## Bos taurus MRPL48 – Large ribosomal subunit protein mL48 [Q2YDI5]

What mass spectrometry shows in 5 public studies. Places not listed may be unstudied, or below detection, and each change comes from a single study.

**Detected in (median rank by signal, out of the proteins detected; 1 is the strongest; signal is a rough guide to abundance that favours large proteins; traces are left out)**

granulosa cells | no. 1800 of 4100 (1 study)
kidney | no. 2300 of 5200 (1 study)
myoblasts | no. 2500 of 4800 (1 study)
rumen epithelium | no. 2100 of 3000 (1 study)

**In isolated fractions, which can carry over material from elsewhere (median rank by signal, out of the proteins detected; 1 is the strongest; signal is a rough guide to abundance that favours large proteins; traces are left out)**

heart, mitochondria | no. 670 of 3500 (1 study)